## YET1, Endoplasmic reticulum transmembrane protein 1 in Saccharomyces cerevisiae

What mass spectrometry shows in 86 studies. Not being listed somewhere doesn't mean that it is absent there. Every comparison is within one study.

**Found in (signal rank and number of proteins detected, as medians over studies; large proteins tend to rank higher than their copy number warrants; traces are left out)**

* cultured cells — rank 980 of 3100 (69 studies, middle half 800 to 1300)
* meiotic cells — rank 1200 of 2600 (1 study)
* colonies — rank 1700 of 2500 (1 study)

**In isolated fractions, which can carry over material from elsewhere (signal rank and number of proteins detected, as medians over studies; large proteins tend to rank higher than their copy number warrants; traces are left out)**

* cultured cells, ER membranes, Rtn1 immunoisolation — rank 38 of 1600 (1 study)
* cultured cells, ER membranes, Elo3 immunoisolation — rank 52 of 2100 (1 study)
* cultured cells, vacuolar membrane — rank 140 of 2600 (1 study)
* cultured cells, carbonate-washed membranes — rank 230 of 2900 (1 study)
* cultured cells, mitochondria — rank 410 of 2900 (4 studies, 380 to 690)
* cultured cells, vacuoles — rank 380 of 2000 (2 studies, 340 to 410)
* cultured cells, 6,000 g pellet — rank 600 of 4000 (1 study)
* cultured cells, 3,000 g pellet — rank 720 of 3900 (1 study)
* cultured cells, insoluble fraction — rank 640 of 2800 (1 study)
* cultured cells, 1,000 g pellet — rank 820 of 3900 (1 study)
* cultured cells, 12,000 g pellet — rank 820 of 3600 (1 study)
* cultured cells, crude membranes — rank 810 of 3500 (1 study)
* cultured cells, chromatin — rank 1000 of 4000 (1 study)

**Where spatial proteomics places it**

* endoplasmic reticulum — yeast cells

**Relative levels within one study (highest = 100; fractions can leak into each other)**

* fractions of cultured cells: ER membranes, Rtn1 immunoisolation 100, carbonate-washed membranes 16, crude membranes 5, whole 2
* fractions of cultured cells: 6,000 g pellet 100, 3,000 g pellet 93, 1,000 g pellet 72, 12,000 g pellet 48, down to 24,000 g pellet 16

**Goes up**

* wild-type Saccharomyces cerevisiae cells grown in SCD medium; tunicamycin (4 h) vs untreated: 3.5x (n=4)
* wild-type Saccharomyces cerevisiae cells grown in SCD medium; tunicamycin (4 h) vs untreated, in rpn4 deletion cells: 2.2x (n=4)
* Saccharomyces cerevisiae cells; 37 °C for 60 min vs 25 °C, wild type: 2.1x (n=3)
* Saccharomyces cerevisiae BY4741 cells grown in YPD; 41°C for 4 h vs 25°C, in wild-type: 1.8x (n=3)
* high-speed sedimentation fractions of cross-linked lysate of Saccharomyces cerevisiae cells expressing Myc-tagged Tpk3; heat stress (39 C) vs unstressed, supernatant fraction: 1.6x (n=3)
* Saccharomyces cerevisiae BY4741 cells; 2 h glycerol at 37°C vs glucose, wild type: 2.1x (n=4)
* whole-cell homogenate of Saccharomyces cerevisiae (strain SSY122) cells grown in SCD medium; 8 mM DTT (2 h) vs untreated: 1.7x (n=3)
* whole-cell homogenate of Saccharomyces cerevisiae (strain SSY122) cells grown in SCD medium; 2 ug/ml tunicamycin (3 h) vs untreated: 2.4x (n=3)
* Saccharomyces cerevisiae cells; ethanol vs glucose as carbon source, wild type: 1.9x (n=4)

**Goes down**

* chromatin fraction of alpha-factor G1-arrested Saccharomyces cerevisiae cells; Zeocin vs untreated, in wild-type cells: 1.9x (n=3)
* Saccharomyces cerevisiae cells; Hsf1 depletion with Msn2/Msn4 deletion vs wild type, at 37 °C for 60 min: 3.2x (n=3)
* Saccharomyces cerevisiae anchor-away strain cells; Hsf1 depletion with Msn2/Msn4 deletion vs control strain, at 37 °C for 30 min: 1.5x (n=3)
* Saccharomyces cerevisiae cells; UPF3 deletion vs wild type: 1.8x (n=4)
* clarified lysate of Saccharomyces cerevisiae BY4742 cells from log-phase culture; desiccated and rehydrated soluble fraction vs total lysate: 1.8x (n=3)

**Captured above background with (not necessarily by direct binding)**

* anti-ALFA pull-downs from Saccharomyces cerevisiae cells; ALFA-tagged Lcb1 pull-down vs untagged control pull-down: 9.4x (n=3)
* anti-ALFA pull-downs from Saccharomyces cerevisiae cells; ALFA-tagged Lcb1 lacking transmembrane helix 1 pull-down vs untagged control pull-down: 2.8x (n=3)
* anti-GFP pull-downs from Saccharomyces cerevisiae cells expressing GFP, induced with galactose for 5 h; GFP-Mrp17 pull-down vs GFP alone: quantified only in GFP-Mrp17 (n=4)
* anti-V5 pull-downs of V5-Pdr3 from W303 yeast cells vs anti-V5 pull-downs from W303 yeast cells (no V5 tag control); V5-Pdr3 pull-down vs untagged control, both under import stress: 15x (n=2)
* pull-downs from Saccharomyces cerevisiae cell lysates; microcystin-LR beads (exponentially growing cells) vs empty beads: 2.1x (n=3)
* streptavidin pull-downs of biotinylated proteins from isolated mitochondria of Saccharomyces cerevisiae; intermembrane space APEX vs no APEX, wild type: quantified only in WT IMS-APEX (n=4)

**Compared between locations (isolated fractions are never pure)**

* Saccharomyces cerevisiae cells expressing Elo3 bait grown in SCD complete medium; Elo3-isolated ER membranes vs whole cell lysate: 25x higher (n=3)
* Saccharomyces cerevisiae cells expressing Rtn1 bait grown in SCD complete medium; Rtn1-isolated ER membranes vs whole cell lysate: 24x higher (n=3)